== Os05g0556100 – Os05g0556100 protein, Oryza sativa ==

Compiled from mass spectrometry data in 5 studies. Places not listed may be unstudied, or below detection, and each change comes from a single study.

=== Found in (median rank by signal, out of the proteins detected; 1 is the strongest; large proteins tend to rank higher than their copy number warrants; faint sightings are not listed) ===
- shoot: no. 280 of 4300 (1 study)
- shoot (Oryza sativa with Rhizoctonia solani): no. 290 of 4300 (1 study)
- leaf: no. 720 of 7500 (3 studies, 720 to 1000)
- seed: no. 990 of 6000 (1 study)
- seedling: no. 2400 of 4200 (1 study)

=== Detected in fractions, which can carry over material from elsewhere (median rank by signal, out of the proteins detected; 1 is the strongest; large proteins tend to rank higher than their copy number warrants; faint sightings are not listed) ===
- shoot, extracellular vesicles (Oryza sativa with Rhizoctonia solani): no. 210 of 3300 (1 study)
- shoot, extracellular vesicles: no. 230 of 3900 (1 study)